# C4B63_7g425 (Putative cell differentiation protein), Trypanosoma cruzi

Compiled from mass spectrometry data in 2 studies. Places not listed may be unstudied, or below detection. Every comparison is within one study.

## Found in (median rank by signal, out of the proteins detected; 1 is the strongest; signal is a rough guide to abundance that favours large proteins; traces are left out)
trypomastigotes [#580 of 2300 (1 study)]
cultured cells (Trypanosoma cruzi with Rattus norvegicus) [#770 of 3100 (1 study)]
cultured cells [#1100 of 3200 (1 study)]

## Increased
amastigotes vs epimastigotes — Trypanosoma cruzi Sylvio X10 amastigotes purified from infected H9-C2 cardiomyocyte cultures vs Trypanosoma cruzi Sylvio X10 epimastigotes from axenic culture — 1.7x (n=4)
cell-derived trypomastigotes vs epimastigotes — Trypanosoma cruzi Sylvio X10 cell culture-derived trypomastigotes from infected H9-C2 cardiomyocyte cultures vs Trypanosoma cruzi Sylvio X10 epimastigotes from axenic culture — 1.9x (n=4)